# Protein changes in human HFFF-TERT fibroblasts 6 h after vaccinia virus infection

In this experiment, telomerase-immortalized human foreskin fibroblasts were infected with vaccinia virus strain Western Reserve at a multiplicity of 5 for 6 hours and compared with mock-infected cells harvested at 18 hours. Vaccinia, the poxvirus used as the smallpox vaccine, encodes many proteins that block innate immune signalling. This study found that the class II histone deacetylase HDAC5 restricts replication of vaccinia and herpes simplex virus type 1, and that vaccinia targets it for proteasomal degradation.

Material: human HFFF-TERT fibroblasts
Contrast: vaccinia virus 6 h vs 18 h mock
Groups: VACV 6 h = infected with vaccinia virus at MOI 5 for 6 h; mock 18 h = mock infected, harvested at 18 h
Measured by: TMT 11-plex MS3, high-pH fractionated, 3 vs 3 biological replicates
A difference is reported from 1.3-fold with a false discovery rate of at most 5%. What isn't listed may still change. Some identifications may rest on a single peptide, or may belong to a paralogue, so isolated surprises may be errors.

Of 8243 proteins compared, 159 were higher and 75 lower in “VACV 6 h” than in “mock 18 h”.

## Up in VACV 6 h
OPG188, Poxin [Q01225] | 17×, 3/3 agree, q=0.007
OPG30, Protein OPG030 [P17367] | 17×, 3/3 agree, q=0.006
OPG200, Protein OPG200 [P24772] | 15×, 3/3 agree, q=0.003
VACWR034, Protein K3 [P18378] | 15×, 3/3 agree, q=0.005
OPG044, Protein K7 [P68466] | 15×, 3/3 agree, q=0.009
OPG199, Serine proteinase inhibitor 2 [P15059] | 15×, 3/3 agree, q=0.002
OPG039, Interferon antagonist OPG040 [P04297] | 14×, 3/3 agree, q=2e-05
OPG198, Pseudokinase OPG198 [P24362] | 14×, 3/3 agree, q=0.009
OPG173, Protein OPG173 [Q80HU0] | 14×, 3/3 agree, q=0.005
OPG089, Putative nuclease OPG089 [Q80HX0] | 13×, 3/3 agree, q=0.002
OPG050, Protein OPG050 [P68603] | 12×, 3/3 agree, q=0.01
OPG080, Ribonucleoside-diphosphate reductase large subunit [P12848] | 12×, 3/3 agree, q=0.001
OPG051, Protein OPG051 [P24359] | 12×, 3/3 agree, q=0.0002
OPG165, Protein OPG165 [P24762] | 12×, 3/3 agree, q=0.01
OPG055, Protein OPG055 [Q80HX7] | 11×, 3/3 agree, q=0.007
OPG159, Protein OPG159 [P24760] | 11×, 3/3 agree, q=0.02
OPG178, Thymidylate kinase [Q80HT9] | 11×, 3/3 agree, q=2e-05
OPG027, Interferon antagonist OPG027 [P68600] | 11×, 3/3 agree, q=5e-05
OPG163, Protein OPG163 [Q01232] | 11×, 3/3 agree, q=0.009
OPG197, Protein OPG197 [Q01229] | 11×, 3/3 agree, q=0.01
OPG191, Protein OPG191 [P68442] | 11×, 3/3 agree, q=0.04
OPG150, Intermediate transcription factor 3 large subunit [Q80HV2] | 10×, 3/3 agree, q=0.0002
OPG034, Protein OPG034 [P17368] | 10×, 3/3 agree, q=0.0002
OPG087, Late transcription elongation factor OPG087 [P68456] | 10×, 3/3 agree, q=0.007
VACWR178, Protein A52 [Q01220] | 10×, 3/3 agree, q=0.02
OPG067, Protein OPG067 [P21606] | 10×, 3/3 agree, q=0.007
OPG102, Cap-specific mRNA (nucleoside-2'-O-)-methyltransferase [P07617] | 9.9×, 3/3 agree, q=0.01
OPG166, Protein OPG166 [P24763] | 9.8×, 3/3 agree, q=0.002
OPG066, DNA-directed RNA polymerase 30 kDa polypeptide [P21603] | 9.8×, 3/3 agree, q=0.0002
OPG061, Protein OPG061 [Q80HX3] | 9.8×, 3/3 agree, q=0.002
OPG112, Late protein OPG112 [P08586] | 9.7×, 3/3 agree, q=0.01
OPG124, mRNA-capping enzyme regulatory subunit OPG124 [P04318] | 9.6×, 3/3 agree, q=0.003
OPG148, DNA polymerase processivity factor component OPG148 [P68710] | 9.2×, 3/3 agree, q=0.04
OPG022, Interleukin-18-binding protein [P17357] | 9.1×, 3/3 agree, q=0.007
OPG209, Protein OPG209 [P17365] | 9.1×, 2/2 agree, q=0.01
OPG037, Inhibitor of Apoptosis OPG037 [P14356] | 9×, 3/3 agree, q=0.0002
OPG040, Superinfection exclusion protein [P18384] | 8.7×, 3/3 agree, q=0.02
OPG056, Protein OPG056 [Q80HX6] | 8.7×, 3/3 agree, q=0.03
OPG101, Thymidine kinase [P68563] | 8.7×, 3/3 agree, q=0.002
OPG204, Soluble interferon alpha/beta receptor OPG204 [P25213] | 8.6×, 3/3 agree, q=2e-05
OPG181, Protein OPG181 [Q01219] | 8.3×, 3/3 agree, q=0.0005
OPG045, Apoptosis regulator OPG045 [P24356] | 8.3×, 3/3 agree, q=0.03
OPG046, Deoxyuridine 5'-triphosphate nucleotidohydrolase [P17374] | 8.3×, 3/3 agree, q=0.03
OPG170, Protein OPG170 [P24766] | 8.3×, 3/3 agree, q=0.01
OPG038, Early protein OPG038 [Q80HY2] | 8.3×, 3/3 agree, q=0.006
VACWR165, Protein A40 [P24765] | 8.2×, 3/3 agree, q=0.01
OPG110, Late transcription elongation factor OPG110 [P07242] | 8.1×, 3/3 agree, q=0.009
OPG065, RNA-binding protein OPG065 [P21605] | 8.1×, 3/3 agree, q=0.002
OPG127, Viral late gene transcription factor 3 [P68319] | 8×, 3/3 agree, q=0.02
OPG126, Viral late gene transcription factor 2 [P07610] | 7.8×, 3/3 agree, q=2e-05
OPG116, Uracil-DNA glycosylase [P04303] | 7.7×, 3/3 agree, q=0.003
OPG105, DNA-directed RNA polymerase 147 kDa polypeptide [P07392] | 7.7×, 3/3 agree, q=0.01
OPG113, mRNA-capping enzyme catalytic subunit [P04298] | 7.6×, 3/3 agree, q=0.002
OPG174, 3 beta-hydroxysteroid dehydrogenase/Delta 5-->4-isomerase [P26670] | 7.5×, 3/3 agree, q=0.0002
OPG103, DNA-directed RNA polymerase 22 kDa subunit [P68609] | 7.5×, 3/3 agree, q=0.02
OPG117, Uncoating factor OPG117 [P04305] | 7.5×, 3/3 agree, q=0.003
OPG048, Ribonucleoside-diphosphate reductase small chain [P11158] | 7.5×, 3/3 agree, q=0.0002
OPG029, IFN signaling evasion protein OPG029 [P17362] | 7.4×, 3/3 agree, q=0.02
OPG164, Protein OPG164 [P68619] | 7.3×, 3/3 agree, q=0.01
OPG024, OPG024 protein [P17356] | 7.3×, 3/3 agree, q=0.005
p28, Truncated p28 protein [P17366] | 7.2×, 2/2 agree, q=0.003
OPG176, Protein OPG176 [P26672] | 7.2×, 3/3 agree, q=0.002
OPG156, DNA-directed RNA polymerase 35 kDa subunit [P24757] | 7×, 3/3 agree, q=0.0002
OPG187, B1 kinase [P16913] | 7×, 3/3 agree, q=0.002
VACWR198, Protein B17 [Q01221] | 7×, 3/3 agree, q=0.007
OPG079, Protein OPG079 [P12923] | 6.9×, 3/3 agree, q=0.001
OPG063, Poly(A) polymerase catalytic subunit [P23371] | 6.9×, 3/3 agree, q=0.01
OPG151, DNA-directed RNA polymerase 133 kDa polypeptide [Q76ZP7] | 6.8×, 3/3 agree, q=0.0002
OPG019, Pro-Viral epidermal growth factor [P01136] | 6.7×, 3/3 agree, q=0.005
OPG082, Telomere-binding protein OPG082 [P68462] | 6.7×, 3/3 agree, q=0.007
OPG074, Protein OPG074 [Q80HX1] | 6.6×, 3/3 agree, q=0.002
OPG077, Telomere-binding protein OPG077 [P16714] | 6.6×, 3/3 agree, q=0.0002
OPG093, Late transcription factor 1 [P68613] | 6.6×, 3/3 agree, q=0.0005
OPG131, DNA-directed RNA polymerase 19 kDa subunit [P68611] | 6.5×, 3/3 agree, q=0.004
OPG071, DNA polymerase [P06856] | 6.4×, 3/3 agree, q=5e-05
VACWR173, Protein A47 [P26673] | 6.4×, 3/3 agree, q=0.005
OPG132, Virion morphogenesis protein OPG132 [P29192] | 6.3×, 3/3 agree, q=0.004
OPG145, Transcript termination protein OPG145 [P16712] | 6.3×, 3/3 agree, q=0.01
OPG049, Protein OPG049 [P24358] | 6.2×, 3/3 agree, q=0.008
OPG031, Protein C4 [P17370] | 6.2×, 3/3 agree, q=0.0002
OPG072, Probable FAD-linked sulfhydryl oxidase OPG072 [P23373] | 6.2×, 3/3 agree, q=0.02
OPG035, Protein OPG035 [P17361] | 6.1×, 3/3 agree, q=0.002
VACWR010, Protein C10 [P03296] | 6×, 3/3 agree, q=0.01
OPG064, Protein OPG064 [P21604] | 5.8×, 3/3 agree, q=0.008
OPG106, Dual specificity protein phosphatase OPG106 [P07239] | 5.8×, 3/3 agree, q=0.005
OPG073, Core protein OPG073 [P68448] | 5.8×, 3/3 agree, q=0.05
OPG090, DNA-directed RNA polymerase 7 kDa subunit [P68317] | 5.8×, 3/3 agree, q=0.008
OPG180, DNA ligase [P16272] | 5.7×, 3/3 agree, q=0.004
OPG088, Glutaredoxin-2 [P68460] | 5.5×, 3/3 agree, q=0.009
OPG119, DNA-directed RNA polymerase 18 kDa subunit [P04310] | 5.1×, 3/3 agree, q=0.01
OPG084, RNA helicase NPH-II [P12927] | 5.1×, 3/3 agree, q=0.01
OPG208, Serine proteinase inhibitor 1 [P15058] | 5.1×, 3/3 agree, q=0.005
OPG193, Soluble interferon gamma receptor OPG193 [P24770] | 5×, 3/3 agree, q=0.02
VACWR026, Kelch repeat protein C2 [P17371] | 5×, 3/3 agree, q=0.02
OPG069, Protein OPG069 [P68446] | 4.9×, 3/3 agree, q=0.03
OPG070, Protein OPG070 [P23372] | 4.9×, 3/3 agree, q=0.02
OPG114, Core protein OPG114 [P04300] | 4.7×, 3/3 agree, q=0.006
OPG100, Virion assembly protein OPG100 [P07616] | 4.6×, 3/3 agree, q=0.02
OPG153, Envelop protein OPG153 [P24758] | 4.6×, 3/3 agree, q=0.02
OPG192, Protein OPG192 [P68444] | 4.5×, 3/3 agree, q=0.004
OPG098, Core protein VP8 [P03295] | 4.5×, 3/3 agree, q=0.01
OPG135, Virion membrane protein OPG135 [Q85320] | 4.4×, 3/3 agree, q=0.03
OPG133, Early transcription factor 82 kDa subunit [P20636] | 4.3×, 3/3 agree, q=0.006
OPG118, Early transcription factor 70 kDa subunit [P04308] | 4.3×, 3/3 agree, q=0.01
OPG042, Virion nicking-joining enzyme [P18377] | 4.3×, 3/3 agree, q=0.03
OPG201, Interleukin-1-binding protein [P25212] | 4.3×, 3/3 agree, q=0.01
OPG147, Virion membrane protein OPG147 [P68712] | 4.2×, 3/3 agree, q=0.02
KBTB1, Kelch repeat and BTB domain-containing protein A55 [P24768] | 4.2×, 3/3 agree, q=0.003
OPG001, Inactive chemokine-binding protein [Q805H7] | 4.1×, 3/3 agree, q=0.005
OPG130, 39kDa core protein OPG130 [P29191] | 4.1×, 3/3 agree, q=0.02
VACWR025, Complement control protein C3 [P68638] | 4×, 3/3 agree, q=0.02
OPG002, Truncated CrmB protein [Q76ZJ3] | 3.9×, 3/3 agree, q=0.02
VACWR085, Assembly protein G7 [P68716] | 3.9×, 3/3 agree, q=0.002
OPG146, Protein OPG146 [P68714] | 3.9×, 3/3 agree, q=0.005
OPG138, 25 kDa core protein OPG138 [Q80HV7] | 3.7×, 3/3 agree, q=0.004
OPG097, Protein OPG097 [P07614] | 3.6×, 3/3 agree, q=0.002
OPG054, Serine/threonine-protein kinase 2 [Q89121] | 3.6×, 3/3 agree, q=0.04
OPG123, Nucleoside triphosphatase I [P05807] | 3.5×, 3/3 agree, q=0.008
OPG136, Major core protein OPG136 precursor [P16715] | 3.5×, 3/3 agree, q=0.0002
OPG125, Scaffold protein OPG125 [P68440] | 3.5×, 3/3 agree, q=0.03
OPG062, Phosphoprotein OPG062 [P07396] | 3.3×, 3/3 agree, q=0.02
OPG109, RNA polymerase-associated transcription-specificity factor RAP94 [P68438] | 3.3×, 3/3 agree, q=0.008
OPG157, Protein OPG157 [P68596] | 3.3×, 2/2 agree, q=0.01
OPG144, Virion membrane protein OPG144 precursor [P68593] | 3.2×, 3/3 agree, q=0.005
OPG085, Metalloendopeptidase OPG085 [P16713] | 3.2×, 3/3 agree, q=0.01
OPG175, Cu-Zn superoxide dismutase-like protein OPG175 [P26669] | 3.1×, 3/3 agree, q=0.02
VACWR163, Semaphorin-like protein A39 [P24764] | 3.1×, 3/3 agree, q=0.01
OPG083, Core protease OPG083 [P12926] | 3.1×, 3/3 agree, q=0.05
OPG190, Protein OPG190 [Q01227] | 3×, 3/3 agree, q=0.01
OPG111, DNA topoisomerase 1B [P68698] | 3×, 3/3 agree, q=0.01
OPG068, Protein OPG068 [P21607] | 3×, 3/3 agree, q=0.05
OPG094, Entry-fusion complex protein OPG094 [P07611] | 3×, 3/3 agree, q=0.01
PTGS2, Prostaglandin G/H synthase 2 [P35354] from Homo sapiens | 2.9×, 2/2 agree, q=0.003
OPG129, Major core protein OPG129 [P06440] | 2.9×, 3/3 agree, q=0.009
EGR1, Early growth response protein 1 [P18146] from Homo sapiens | 2.8×, 3/3 agree, q=0.01
OPG162, Protein OPG162 [P24761] | 2.8×, 3/3 agree, q=0.04
OPG128, Protein OPG128 [P07608] | 2.8×, 3/3 agree, q=0.03
OPG108, Envelope protein OPG108 [P07240] | 2.7×, 3/3 agree, q=0.01
TNFRSF10D, Tumor necrosis factor receptor superfamily member 10D [Q9UBN6] from Homo sapiens | 2.6×, 3/3 agree, q=0.007
VACWR020, Protein C8 [P17364] | 2.5×, 3/3 agree, q=0.03
OPG154, Protein OPG154 [P11258] | 2.5×, 3/3 agree, q=0.03
OPG185, Protein OPG185 [Q01218] | 2.4×, 3/3 agree, q=0.03
OPG057, Envelope phospholipase OPG057 [P04021] | 2.3×, 3/3 agree, q=0.007
OPG075, Glutaredoxin-1 [P68692] | 2.3×, 3/3 agree, q=0.01
ETS2, Protein C-ets-2 [P15036] from Homo sapiens | 2.1×, 3/3 agree, q=0.02
OPG171, Profilin [Q76ZN5] | 2.1×, 3/3 agree, q=0.01
OPG143, Virion membrane protein OPG143 [P16710] | 1.9×, 3/3 agree, q=0.05
VACWR148, A-type inclusion protein A25 [P24759] | 1.8×, 3/3 agree, q=0.04
TNFRSF12A, Tumor necrosis factor receptor superfamily member 12A [Q9NP84] from Homo sapiens | 1.7×, 3/3 agree, q=0.03
JUN, Transcription factor Jun [P05412] from Homo sapiens | 1.7×, 3/3 agree, q=0.01
CCN2, CCN family member 2 [P29279] from Homo sapiens | 1.6×, 3/3 agree, q=0.05
CRIM1, Cysteine-rich motor neuron 1 protein [Q9NZV1] from Homo sapiens | 1.6×, 3/3 agree, q=0.02
JUNB, Transcription factor JunB [P17275] from Homo sapiens | 1.6×, 3/3 agree, q=0.01
SPRY4, Protein sprouty homolog 4 [Q9C004] from Homo sapiens | 1.5×, 3/3 agree, q=0.04
FOSL2, Fos-related antigen 2 [P15408] from Homo sapiens | 1.5×, 3/3 agree, q=0.04
SLC2A3, Solute carrier family 2, facilitated glucose transporter member 3 [P11169] from Homo sapiens | 1.4×, 3/3 agree, q=0.05
SERPINE1, Plasminogen activator inhibitor 1 [P05121] from Homo sapiens | 1.4×, 3/3 agree, q=0.04
SINHCAF, SIN3-HDAC complex-associated factor [Q9NP50] from Homo sapiens | 1.4×, 3/3 agree, q=0.03
SLC38A2, Sodium-coupled neutral amino acid symporter 2 [Q96QD8] from Homo sapiens | 1.3×, 3/3 agree, q=0.03

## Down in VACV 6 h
IFIT5 [Q13325] | 3.7×, 3/3 agree, q=0.004
HMGCR [P04035] | 3.3×, 3/3 agree, q=0.02
TWIST2 [Q8WVJ9] | 3.2×, 3/3 agree, q=0.003
CITED2 [Q99967] | 2.8×, 2/2 agree, q=0.009
IFIT2 [P09913] | 2.4×, 3/3 agree, q=0.03
EPB41L5 [Q9HCM4] | 2.3×, 3/3 agree, q=0.01
COL1A1 [P02452] | 2.3×, 3/3 agree, q=0.03
CREB3L2 [Q70SY1] | 2.2×, 3/3 agree, q=0.003
DENND4C [Q5VZ89] | 2.2×, 3/3 agree, q=0.04
IFIT1 [P09914] | 2.1×, 3/3 agree, q=0.01
FRMD6 [Q96NE9] | 2.1×, 3/3 agree, q=0.01
COL1A2 [P08123] | 2×, 3/3 agree, q=0.03
HDAC5 [Q9UQL6] | 2×, 3/3 agree, q=0.002
CDC25B [P30305] | 2×, 3/3 agree, q=0.04
CST3 [P01034] | 2×, 2/2 agree, q=0.01
GPC1 [P35052] | 2×, 3/3 agree, q=0.003
TP53 [P04637] | 1.9×, 3/3 agree, q=0.01
TERT [O14746] | 1.9×, 3/3 agree, q=0.02
CREB3L1 [Q96BA8] | 1.9×, 3/3 agree, q=0.02
LRRC17 [Q8N6Y2] | 1.8×, 3/3 agree, q=0.02
FBXO22 [Q8NEZ5] | 1.8×, 3/3 agree, q=0.005
ZNF503 [Q96F45] | 1.8×, 2/2 agree, q=0.02
IGFBP4 [P22692] | 1.8×, 3/3 agree, q=0.009
TCHP [Q9BT92] | 1.8×, 3/3 agree, q=0.009
ADAMTS5 [Q9UNA0] | 1.8×, 2/2 agree, q=0.04
SQLE [Q14534] | 1.8×, 3/3 agree, q=0.04
ZFAND3 [Q9H8U3] | 1.8×, 3/3 agree, q=0.01
COL3A1 [P02461] | 1.7×, 3/3 agree, q=0.04
IFFO1 [Q0D2I5] | 1.7×, 3/3 agree, q=0.02
TNRC18 [O15417] | 1.7×, 3/3 agree, q=0.01
GAS1 [P54826] | 1.7×, 3/3 agree, q=0.007
SCAND1 [P57086] | 1.6×, 3/3 agree, q=0.01
COL6A2 [P12110] | 1.6×, 3/3 agree, q=0.004
CXXC5 [Q7LFL8] | 1.6×, 3/3 agree, q=0.02
PDCD4 [Q53EL6] | 1.6×, 3/3 agree, q=0.01
TSPYL4 [Q9UJ04] | 1.6×, 3/3 agree, q=0.02
TCF4 [P15884] | 1.5×, 3/3 agree, q=0.03
EPHB4 [P54760] | 1.5×, 3/3 agree, q=0.02
EPHA4 [P54764] | 1.5×, 3/3 agree, q=0.01
ZNF703 [Q9H7S9] | 1.5×, 3/3 agree, q=0.03
SDC1 [P18827] | 1.5×, 3/3 agree, q=0.03
EPHB3 [P54753] | 1.5×, 3/3 agree, q=0.04
COL5A2 [P05997] | 1.5×, 3/3 agree, q=0.01
PRRX1 [P54821] | 1.5×, 3/3 agree, q=0.01
ZFP36L1 [Q07352] | 1.5×, 3/3 agree, q=0.01
SCRIB [Q14160] | 1.5×, 3/3 agree, q=0.007
AHR [P35869] | 1.5×, 3/3 agree, q=0.02
MAGED1 [Q9Y5V3] | 1.5×, 3/3 agree, q=0.007
FER [P16591] | 1.5×, 3/3 agree, q=0.01
NEO1 [Q92859] | 1.5×, 3/3 agree, q=0.01
DCN [P07585] | 1.5×, 3/3 agree, q=0.02
IGFBP6 [P24592] | 1.5×, 3/3 agree, q=0.03
TXNIP [Q9H3M7] | 1.4×, 3/3 agree, q=0.01
MXRA5 [Q9NR99] | 1.4×, 3/3 agree, q=0.05
HDAC4 [P56524] | 1.4×, 3/3 agree, q=0.05
FBLN1 [P23142] | 1.4×, 3/3 agree, q=0.03
COL6A1 [P12109] | 1.4×, 3/3 agree, q=0.005
MXRA8 [Q9BRK3] | 1.4×, 3/3 agree, q=0.01
TRIM5 [Q9C035] | 1.4×, 3/3 agree, q=0.03
PHYH [O14832] | 1.4×, 3/3 agree, q=0.02
CXCL12 [P48061] | 1.4×, 3/3 agree, q=0.05
CD248 [Q9HCU0] | 1.4×, 3/3 agree, q=0.005
MVD [P53602] | 1.4×, 3/3 agree, q=0.02
IRF9 [Q00978] | 1.4×, 3/3 agree, q=0.03
CDC42EP3 [Q9UKI2] | 1.4×, 3/3 agree, q=0.01
MARF1 [Q9Y4F3] | 1.4×, 3/3 agree, q=0.03
PTPRS [Q13332] | 1.4×, 3/3 agree, q=0.02
MASP1 [P48740] | 1.3×, 3/3 agree, q=0.02
VASN [Q6EMK4] | 1.3×, 3/3 agree, q=0.01
THBS1 [P07996] | 1.3×, 3/3 agree, q=0.01
ZNFX1 [Q9P2E3] | 1.3×, 3/3 agree, q=0.01
CALCOCO2 [Q13137] | 1.3×, 3/3 agree, q=0.01
COL5A1 [P20908] | 1.3×, 3/3 agree, q=0.05
RNF114 [Q9Y508] | 1.3×, 3/3 agree, q=0.05
NID2 [Q14112] | 1.3×, 3/3 agree, q=0.04

Early viral proteins dominate the increases, and a few late-class proteins such as core protein VP8 begin to appear. Host proteins that decrease include IFIT1, IFIT2 and IFIT5, HDAC5, p53, and the fibroblast collagens I and III. Cholesterol-synthesis enzymes (HMGCR, squalene monooxygenase) also fall.